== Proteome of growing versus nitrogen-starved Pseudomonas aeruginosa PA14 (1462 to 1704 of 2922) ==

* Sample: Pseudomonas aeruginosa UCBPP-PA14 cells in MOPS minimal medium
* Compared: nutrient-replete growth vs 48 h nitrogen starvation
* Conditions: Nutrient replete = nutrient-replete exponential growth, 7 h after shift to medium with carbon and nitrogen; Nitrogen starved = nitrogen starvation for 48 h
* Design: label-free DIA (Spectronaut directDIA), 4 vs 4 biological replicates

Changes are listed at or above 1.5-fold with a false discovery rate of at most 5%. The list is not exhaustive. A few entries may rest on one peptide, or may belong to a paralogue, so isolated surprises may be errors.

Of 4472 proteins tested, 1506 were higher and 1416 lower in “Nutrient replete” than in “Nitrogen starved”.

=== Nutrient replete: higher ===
gene	accession	name	fold	replicates_agreeing
ansA	A0A0H2ZB07	L-asparaginase I	3.2-fold	4/4
groES	Q02H54	Co-chaperonin GroES	3.2-fold	4/4
fabF1	A0A0H2ZD57	3-oxoacyl-[acyl-carrier-protein] synthase 2	3.2-fold	4/4
nqrA	Q02PG3	Na(+)-translocating NADH-quinone reductase subunit A	3.2-fold	4/4
ispB	A0A0H2ZGA4	Octylprenyl diphosphate synthase	3.2-fold	4/4
PA14_38080	A0A0H2ZAC4	Putative cysteine proteases	3.2-fold	4/4
nqrC	A0A0H2ZCY5	Na(+)-translocating NADH-quinone reductase subunit C	3.2-fold	4/4
pntB	A0A0H2ZJD6	NAD(P) transhydrogenase subunit beta	3.2-fold	4/4
hisF	Q02EM6	Imidazole glycerol phosphate synthase subunit HisF	3.2-fold	4/4
PA14_60590	A0A0H2ZGB6	NADAR domain-containing protein	3.2-fold	4/4
PA14_19960	A0A0H2ZD12	DUF2790 domain-containing protein	3.2-fold	4/4
acnB	A0A0H2Z8N2	Aconitate hydratase B	3.2-fold	4/4
rimM	Q02RL7	Ribosome maturation factor RimM	3.2-fold	4/4
wzt	A0A0H2ZJG0	ABC subunit of A-band LPS efflux transporter	3.2-fold	4/4
leuC	Q02PT4	3-isopropylmalate dehydratase large subunit	3.2-fold	4/4
PA14_14290	A0A0H2ZFA8	GST N-terminal domain-containing protein	3.1-fold	4/4
PA14_44390	A0A0H2Z9B1	Putative cytochrome c oxidase subunit	3.1-fold	4/4
PA14_14210	A0A0H2ZFC4	DUF1963 domain-containing protein	3.1-fold	4/4
fusA1	A0A0H2ZGD8	Elongation factor G	3.1-fold	4/4
PA14_66140	A0A0H2ZHE2	N-acetylglucosaminylphosphatidylinositol deacetylase	3.1-fold	4/4
rimO	Q02I76	Ribosomal protein uS12 methylthiotransferase RimO	3.1-fold	4/4
glxR	A0A0H2Z8Y7	Putative oxidoreductase	3.1-fold	4/4
PA14_65010	A0A0H2ZH82	Cytokinin riboside 5'-monophosphate phosphoribohydrolase	3.1-fold	4/4
yeaZ	A0A0H2ZEW0	t(6)A37 threonylcarbamoyladenosine biosynthesis protein TsaB	3.1-fold	4/4
murB	A0A0H2ZD69	UDP-N-acetylenolpyruvoylglucosamine reductase	3.1-fold	4/4
glmS	A0A0H2ZJZ3	Glutamine--fructose-6-phosphate aminotransferase [isomerizing]	3.1-fold	4/4
flhA	A0A0H2Z8U3	Flagellar biosynthesis protein FlhA	3.1-fold	4/4
pqsH	Q02N79	2-heptyl-3-hydroxy-4(1H)-quinolone synthase	3.1-fold	4/4
PA14_65670	A0A0H2ZIF0	Putative esterase	3.1-fold	4/4
PA14_02150	A0A0H2ZKI5	Putative serine phosphatase	3.1-fold	4/4
ilvA2	A0A0H2Z8R2	L-threonine dehydratase	3.1-fold	4/4
pilG	A0A0H2ZL28	Type IV pili response regulator PilG	3.1-fold	4/4
PA14_71670	A0A0H2ZIH5	Putative membrane protein	3.1-fold	4/4
hepA	A0A0H2ZCQ4	RNA polymerase-associated protein RapA	3.1-fold	4/4
nadD	Q02SH3	Probable nicotinate-nucleotide adenylyltransferase	3.1-fold	4/4
PA14_72700	A0A0H2ZJG5	Putative N-formylglutamate amidohydrolase	3.1-fold	4/4
aspP	A0A0H2ZI61	ADP-ribose diphosphatase	3.1-fold	4/4
PA14_11490	A0A0H2ZEN4	TIGR02281 family clan AA aspartic protease	3.1-fold	4/4
yaiL	A0A0H2Z7E8	Uncharacterized protein	3.1-fold	4/4
gltD	A0A0H2ZIF1	Glutamate synthase small chain	3-fold	4/4
apaG	Q02TH2	Protein ApaG	3-fold	4/4
ilvH	A0A0H2ZHP5	Acetolactate synthase	3-fold	4/4
ubiA	Q02E04	4-hydroxybenzoate octaprenyltransferase	3-fold	4/4
PA14_41450	A0A0H2Z9N6	DUF1289 domain-containing protein	3-fold	4/4
PA14_02100	A0A0H2ZJA5	Thymidylate synthase	3-fold	4/4
PA14_63380	A0A0H2ZI58	GrpB family protein	3-fold	4/4
psfA	A0A0H2ZL17	Putative glutathione S-transferase	3-fold	4/4
oruR	A0A0H2Z6T3	Transcriptional regulator OruR	3-fold	4/4
mtnA	Q02PX5	Methylthioribose-1-phosphate isomerase	3-fold	4/4
rpmJ1	Q02T59	Large ribosomal subunit protein bL36A	3-fold	4/4
pqsC	A0A0H2Z7A3	PqsC	3-fold	4/4
PA14_47450	Q02JD6	YcgL domain-containing protein PA14_47450	3-fold	4/4
cobS	Q02JC2	Adenosylcobinamide-GDP ribazoletransferase	3-fold	4/4
rpsI	Q02H08	Small ribosomal subunit protein uS9	3-fold	4/4
fabA	Q02K95	3-hydroxydecanoyl-[acyl-carrier-protein] dehydratase	3-fold	4/4
nlpD	A0A0H2ZEP6	Putative lipoprotein NlpD	3-fold	4/4
PA14_41740	A0A0H2Z9E2	DUF4124 domain-containing protein	3-fold	4/4
PA14_20530	A0A0H2ZE39	Uncharacterized protein	3-fold	4/4
PA14_03360	A0A0H2ZK79	DUF3944 domain-containing protein	3-fold	4/4
ubiC	Q02E05	Probable chorismate pyruvate-lyase	3-fold	4/4
PA14_65030	A0A0H2ZI24	Putative metalloendopeptidase-related membrane protein	3-fold	4/4
PA14_33590	A0A0H2ZBH3	Thiamine pyrophosphate-binding protein	2.9-fold	4/4
dapE	Q02IY2	Succinyl-diaminopimelate desuccinylase	2.9-fold	4/4
PA14_07850	A0A0H2ZKY3	Putative binding protein component of ABC transporter	2.9-fold	4/4
miaE	A0A0H2Z9G6	Putative tRNA-(Ms(2)io(6)a)-hydroxylase	2.9-fold	4/4
PA14_16360	A0A0H2ZEY6	Putative oxidase	2.9-fold	4/4
uvrD	A0A0H2ZJB0	DNA helicase	2.9-fold	4/4
PA14_47340	A0A0H2Z8L0	Putative Histidine triad (HIT) family protein	2.9-fold	4/4
PA14_12550	A0A0H2ZEI1	Globin domain-containing protein	2.9-fold	4/4
PA14_22270	A0A0H2ZCH4	Possible recombinase	2.9-fold	4/4
bcr	A0A0H2ZG71	Bcr/CflA family efflux transporter	2.9-fold	3/3
hscB	Q02RW5	Co-chaperone protein HscB homolog	2.9-fold	4/4
tgt	Q02RX7	Queuine tRNA-ribosyltransferase	2.9-fold	4/4
PA14_27570	A0A0H2ZCH1	Putative GAF domain-containing protein	2.9-fold	4/4
eno	Q02RA7	Enolase	2.9-fold	4/4
recG	A0A0H2ZJ60	ATP-dependent DNA helicase RecG	2.9-fold	4/4
PA14_49740	A0A0H2Z892	Uncharacterized protein	2.9-fold	4/4
PA14_37820	A0A0H2ZAB3	DUF2235 domain-containing protein	2.9-fold	4/4
PA14_04850	A0A0H2ZL59	Uncharacterized protein	2.9-fold	4/4
mnmG	Q02DE3	tRNA uridine 5-carboxymethylaminomethyl modification enzyme MnmG	2.9-fold	4/4
rpoC	Q02T86	DNA-directed RNA polymerase subunit beta'	2.9-fold	4/4
PA14_07110	A0A0H2ZLN6	Putative transcriptional regulator, ArsR family	2.9-fold	4/4
PA14_15910	A0A0H2ZF51	Putative Lysophospholipase	2.9-fold	4/4
PA14_51570	A0A0H2Z7I9	Uncharacterized protein	2.9-fold	4/4
PA14_45210	A0A0H2Z938	Putative D-aminopeptidase	2.9-fold	4/4
grpE	Q02FR0	Protein GrpE	2.9-fold	4/4
PA14_68090	A0A0H2ZIX8	Putative amino acid ABC transporter, permease protein	2.9-fold	4/4
valS	A0A0H2ZF14	Valine--tRNA ligase	2.9-fold	4/4
sutA	A0A0H2ZJC1	Transcriptional regulator SutA	2.9-fold	4/4
PA14_26730	A0A0H2ZBL9	Putative short-chain dehydrogenase	2.9-fold	4/4
PA14_43420	A0A0H2Z909	Putative acyl-CoA dehydrogenase	2.9-fold	4/4
PA14_59100	A0A0H2ZH14	Helix-turn-helix domain-containing protein	2.8-fold	4/4
yigN	A0A0H2ZIW4	Putative rhodanese-like domain protein	2.8-fold	4/4
PA14_16330	A0A0H2ZF28	WG repeat-containing protein	2.8-fold	4/4
fabG	A0A0H2ZD54	3-oxoacyl-[acyl-carrier-protein] reductase	2.8-fold	4/4
PA14_40130	A0A0H2Z9X6	Putative acetyltransferase	2.8-fold	4/4
holC	A0A0H2ZFA3	DNA polymerase holoenzyme chi subunit	2.8-fold	4/4
PA14_68460	A0A0H2ZIP6	Uncharacterized protein	2.8-fold	4/4
yicE	A0A0H2ZKR9	Putative xanthine/uracil permease family protein	2.8-fold	4/4
pcoA	A0A0H2Z9A0	Copper resistance protein A	2.8-fold	4/4
aprD	A0A0H2ZLV1	Alkaline protease secretion protein AprD	2.8-fold	4/4
uppP	Q02LA5	Undecaprenyl-diphosphatase	2.8-fold	4/4
PA14_36100	A0A0H2ZAX0	Putative pyridoxal phosphate biosynthesis protein	2.8-fold	4/4
potD	A0A0H2ZEN8	Polyamine ABC transporter protein	2.8-fold	4/4
hscA	Q02RW4	Chaperone protein HscA homolog	2.8-fold	4/4
pdxY	Q02DJ3	Pyridoxal kinase PdxY	2.8-fold	4/4
PA14_52610	A0A0H2Z7M2	Possible threonine aldolase	2.8-fold	4/4
PA14_58880	A0A0H2ZH01	Putative ATPase	2.8-fold	4/4
PA14_02960	A0A0H2ZK34	AP_endonuc_2 domain-containing protein	2.8-fold	4/4
PA14_46550	A0A0H2Z8S7	Possible ribonuclease	2.8-fold	4/4
PA14_47890	A0A0H2Z8L4	HTH cro/C1-type domain-containing protein	2.8-fold	4/4
PA14_01430	A0A0H2ZK51	Putative short chain dehydrogenase	2.8-fold	4/4
fkl	A0A0H2ZHY2	Peptidyl-prolyl cis-trans isomerase	2.8-fold	4/4
PA14_03470	A0A0H2ZKK6	Putative response regulator	2.8-fold	4/4
fabV	Q02PB3	Enoyl-[acyl-carrier-protein] reductase [NADH]	2.8-fold	4/4
cas1	Q02ML7	CRISPR-associated endonuclease Cas1	2.8-fold	4/4
PA14_68060	A0A0H2ZHN5	Putative amino acid ABC transporter, ATP-binding protein	2.7-fold	4/4
rplL	Q02T88	Large ribosomal subunit protein bL12	2.7-fold	4/4
PA14_73150	A0A0H2ZJR1	Putative phosphatase	2.7-fold	4/4
sspB	A0A0H2ZGQ3	Stringent starvation protein B	2.7-fold	4/4
epd	A0A0H2ZL79	D-erythrose 4-phosphate dehydrogenase	2.7-fold	4/4
infA	Q02NB1	Translation initiation factor IF-1	2.7-fold	4/4

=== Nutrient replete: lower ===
gene	accession	description	fold	replicates_agreeing
PA14_71640	A0A0H2ZJL4	Putative transcriptional regulator, LysR family	3.4-fold	4/4
yciO	A0A0H2ZDL3	Putative SUA5/yciO/yrdC family:Sua5/YciO/YrdC/YwlC protein family	3.4-fold	4/4
PA14_67260	A0A0H2ZIH7	Probable histidine/phenylalanine ammonia-lyase	3.4-fold	4/4
PA14_15750	A0A0H2ZF23	ZnF_CDGSH domain-containing protein	3.4-fold	2/2
PA14_61110	A0A0H2ZGF5	NTP_transf_3 domain-containing protein	3.4-fold	4/4
PA14_68640	A0A0H2ZJ14	Zn_protease domain-containing protein	3.4-fold	4/4
PA14_16750	A0A0H2ZEU4	Putative inner membrane protein	3.4-fold	4/4
PA14_72500	A0A0H2ZJS5	DUF2782 domain-containing protein	3.3-fold	4/4
PA14_07870	A0A0H2ZLM1	Putative binding protein component of ABC transporter	3.3-fold	4/4
sotB	Q02SS7	Probable sugar efflux transporter	3.3-fold	4/4
PA14_72870	A0A0H2ZJW3	Putative glutamate-1-semialdehyde aminotransferase	3.3-fold	4/4
PA14_37170	A0A0H2ZAL2	DUF2855 family protein	3.3-fold	4/4
PA14_28350	A0A0H2ZCK6	AB hydrolase-1 domain-containing protein	3.3-fold	4/4
proV	A0A0H2ZIT1	Putative ATP-binding component of ABC transporter	3.3-fold	4/4
gcvT2	A0A0H2ZBK9	Glycine cleavage system T protein	3.3-fold	4/4
PA14_35770	A0A0H2ZAR9	EamA domain-containing protein	3.3-fold	4/4
PA14_25820	A0A0H2ZD26	Putative lipoprotein	3.3-fold	4/4
PA14_69950	A0A0H2ZJB4	Putative acetyl-CoA hydrolase/transferase	3.3-fold	4/4
PA14_44100	A0A0H2Z9E5	Uncharacterized protein	3.3-fold	4/4
ubiK	A0A0H2ZI47	Ubiquinone biosynthesis accessory factor UbiK	3.3-fold	4/4
flgM	A0A0H2ZE25	Anti-sigma-28 factor	3.3-fold	4/4
crfX	A0A0H2Z9X3	CrfX protein	3.3-fold	4/4
PA14_53850	A0A0H2Z6W7	Probable oxidoreductase	3.3-fold	4/4
PA14_32880	A0A0H2ZBK4	Methyltransf_25 domain-containing protein	3.3-fold	4/4
PA14_43220	A0A0H2Z893	Putative methyl-accepting chemotaxis transducer	3.3-fold	4/4
PA14_43770	A0A0H2Z8Y2	Putative transcriptional regulator	3.3-fold	4/4
rpmE2	Q02R73	Large ribosomal subunit protein bL31B	3.3-fold	4/4
PA14_12530	A0A0H2ZFT3	Lactamase_B domain-containing protein	3.3-fold	4/4
PA14_12670	A0A0H2ZFE3	Possible nuclease or phosphatase	3.2-fold	4/4
speC	A0A0H2ZGX3	Putative ornithine decarboxylase	3.2-fold	4/4
phhA	A0A0H2Z794	Phe-4-monooxygenase	3.2-fold	4/4
mtlE	A0A0H2ZA17	Putative binding protein component of ABC maltose/mannitol transporter	3.2-fold	4/4
PA14_50900	Q02IK5	UPF0225 protein PA14_50900	3.2-fold	4/4
pncA	A0A0H2ZI18	Nicotinamidase	3.2-fold	4/4
fixR	A0A0H2ZIX5	Putative short-chain alcohol dehydrogenase	3.2-fold	4/4
PA14_66690	A0A0H2ZIG1	Putative protease	3.2-fold	4/4
fliO	A0A0H2Z916	Flagellar protein	3.2-fold	4/4
sufE	A0A0H2ZES2	Putative Fe-S center assembly protein	3.2-fold	4/4
PA14_38710	A0A0H2Z943	MmcQ/YjbR family DNA-binding protein	3.2-fold	4/4
PA14_00360	A0A0H2ZJZ0	Putative glycine betaine/L-proline ABC transporter, periplasmic substrate-binding protein	3.2-fold	4/4
PA14_11480	A0A0H2ZFL8	PBPb domain-containing protein	3.2-fold	4/4
PA14_06460	A0A0H2ZLI0	Putative hydrolase	3.2-fold	4/4
PA14_01960	A0A0H2ZJX6	Putative RND efflux membrane fusion protein	3.2-fold	4/4
PA14_26940	A0A0H2ZCL8	CHAD domain-containing protein	3.2-fold	4/4
PA14_51630	A0A0H2Z7H5	Possible transposase	3.2-fold	4/4
pcaT	A0A0H2ZJH2	Dicarboxylic acid transporter PcaT	3.2-fold	4/4
PA14_14230	A0A0H2ZFG4	Putative periplasmic transport protein	3.2-fold	4/4
apbA	A0A0H2ZFK5	2-dehydropantoate 2-reductase	3.2-fold	4/4
PA14_45920	A0A0H2Z8D3	Putative periplasmic protein	3.2-fold	4/4
kguD	A0A0H2ZB18	2-ketogluconate 6-phosphate reductase	3.2-fold	4/4
pxpA	A0A0H2ZGP1	5-oxoprolinase subunit A	3.1-fold	4/4
mucB	A0A0H2Z6T8	Negative regulator for alginate biosynthesis MucB	3.1-fold	4/4
PA14_05500	A0A0H2ZK62	Putative cytochrome b561	3.1-fold	3/3
PA14_03580	A0A0H2ZJS3	Putative putative transcriptional regulator	3.1-fold	4/4
yafJ	A0A0H2Z859	Putative glutamine amidotransferase	3.1-fold	4/4
PA14_47970	A0A0H2Z8D0	Putative proline racemase protein	3.1-fold	4/4
PA14_32350	A0A0H2ZAF9	Ankyrin repeat domain-containing protein	3.1-fold	4/4
PA14_18060	A0A0H2ZEQ1	Putative cytochrome B561	3.1-fold	4/4
PA14_68480	A0A0H2ZJ04	Chorismate mutase	3.1-fold	4/4
PA14_47270	A0A0H2Z8H5	Putative LysR family transcriptional regulator	3.1-fold	4/4
nuh	A0A0H2ZJ79	Nonspecific ribonucleoside hydrolase	3.1-fold	4/4
PA14_67400	A0A0H2ZIJ4	Putative ABC transporter, periplasmic substrate-binding protein	3.1-fold	4/4
PA14_51490	A0A0H2Z6E4	Nudix hydrolase domain-containing protein	3.1-fold	4/4
potF	A0A0H2ZC59	Putative periplasmic spermidine/putrescine-binding protein	3.1-fold	4/4
PA14_56530	A0A0H2ZGJ6	Putative beta-lactamase	3.1-fold	4/4
PA14_03480	A0A0H2ZKX0	Putative transcriptional regulator, GntR family	3.1-fold	4/4
cynS	Q02LK0	Cyanate hydratase	3.1-fold	4/4
edaA	A0A0H2ZCB4	2-dehydro-3-deoxy-phosphogluconate aldolase	3.1-fold	4/4
attL	A0A0H2ZHR8	Putative alcohol dehydrogenase, iron-containing	3.1-fold	4/4
irlR	A0A0H2ZHZ1	Two-component response regulator	3.1-fold	4/4
PA14_47880	A0A0H2Z771	Putative transcriptional regulator	3.1-fold	4/4
PA14_18660	A0A0H2ZEJ2	Putative integral membrane transport protein	3.1-fold	4/4
PA14_47320	A0A0H2Z8Q1	DUF2937 family protein	3.1-fold	4/4
hutG	A0A0H2ZHJ5	N-formylglutamate amidohydrolase	3.1-fold	4/4
PA14_19830	A0A0H2ZD23	DUF1329 domain-containing protein	3-fold	4/4
yieF	A0A0H2Z841	Putative oxidoreductase	3-fold	4/4
fiuA	A0A0H2ZKM8	Putative hydroxamate-type ferrisiderophore receptor	3-fold	4/4
PA14_38720	A0A0H2ZAF7	Glycolipid-binding domain-containing protein	3-fold	4/4
PA14_00550	A0A0H2ZJW4	Putative membrane protein	3-fold	4/4
PA14_35150	A0A0H2ZB55	Putative Zn-dependent alcohol dehydrogenase	3-fold	4/4
PA14_50740	A0A0H2Z6N8	Rick_17kDa_Anti domain-containing protein	3-fold	4/4
mvaT	A0A0H2ZGN7	Transcriptional regulator MvaT, P16 subunit	3-fold	4/4
PA14_62650	A0A0H2ZI19	DUF748 domain-containing protein	3-fold	4/4
PA14_42870	A0A0H2Z8D6	Putative enzyme	3-fold	4/4
PA14_14360	A0A0H2ZFA4	Putative sodium/sulphate transporter	3-fold	4/4
yafV	A0A0H2ZFB9	Putative amidohydrolase	3-fold	4/4
mexA	A0A0H2ZKX6	RND multidrug efflux membrane fusion protein MexA	3-fold	4/4
PA14_29060	A0A0H2ZC56	Putative transcriptional regulator	3-fold	4/4
PA14_47080	A0A0H2Z8I9	Putative transcriptional regulator	3-fold	4/4
dipZ2	A0A0H2ZAE4	Thiol:disulfide interchange protein DsbD	3-fold	4/4
PA14_56200	A0A0H2ZGG4	Putative lipoprotein	3-fold	4/4
PA14_45930	A0A0H2Z8Y4	EAL domain-containing protein	3-fold	4/4
PA14_01970	A0A0H2ZJ93	Putative RND efflux transporter	3-fold	4/4
PA14_03560	A0A0H2ZK91	Secreted protein	3-fold	4/4
PA14_55040	A0A0H2Z6H8	Putative ATP-binding component of ferric enterobactin transport	3-fold	4/4
PA14_20980	A0A0H2ZCS4	Putative short chain dehydrogenas	3-fold	4/4
aldH	A0A0H2ZJ32	Putative aldehyde dehydrogenase	3-fold	4/4
pqsE	A0A0H2Z6F6	Quinolone signal response protein	3-fold	4/4
PA14_16580	A0A0H2ZEX5	Flavohemoglobin expression-modulating QEGLA motif protein	2.9-fold	4/4
PA14_49660	A0A0H2Z6W9	SCP domain-containing protein	2.9-fold	4/4
PA14_50610	A0A0H2Z7I5	Probable short-chain dehydrogenase	2.9-fold	4/4
PA14_32600	A0A0H2ZBP6	Probable thiol:disulfide interchange protein	2.9-fold	4/4
ycfJ	A0A0H2ZF00	Putative outer membrane protein	2.9-fold	4/4
PA14_40350	A0A0H2Z9P7	Putative DNA helicase	2.9-fold	4/4
nuoK	Q02ND8	NADH-quinone oxidoreductase subunit K	2.9-fold	3/3
eco	Q02NQ8	Ecotin	2.9-fold	4/4
PA14_38000	A0A0H2ZAC9	Uncharacterized protein	2.9-fold	4/4
PA14_22080	A0A0H2ZDJ8	Possible resolvase	2.9-fold	4/4
PA14_02910	A0A0H2ZKF0	Putative transcriptional regulator, IclR family	2.9-fold	4/4
PA14_48460	A0A0H2Z8H6	Probable polyamine binding/transport protein	2.9-fold	4/4
PA14_22650	A0A0H2ZDS8	Putative ABC-type uncharacterized transport system	2.9-fold	4/4
PA14_24880	A0A0H2ZD09	Putative lipoprotein	2.9-fold	4/4
glnA	A0A0H2ZIV4	Glutamine synthetase	2.9-fold	4/4
edd	A0A0H2ZDQ9	Phosphogluconate dehydratase	2.9-fold	4/4
PA14_20070	A0A0H2ZD03	Protein PsiE	2.9-fold	4/4
pheC	A0A0H2ZEJ4	Cyclohexadienyl dehydratase	2.9-fold	4/4
lldD	Q02FQ1	L-lactate dehydrogenase	2.9-fold	4/4
tatB	Q02EU8	Sec-independent protein translocase protein TatB	2.9-fold	4/4
PA14_31440	A0A0H2ZBV7	DUF4946 domain-containing protein	2.9-fold	4/4
rmlC	A0A0H2ZIY2	dTDP-4-dehydrorhamnose 3,5-epimerase	2.9-fold	4/4
pstS	Q02DZ3	Phosphate-binding protein PstS	2.9-fold	4/4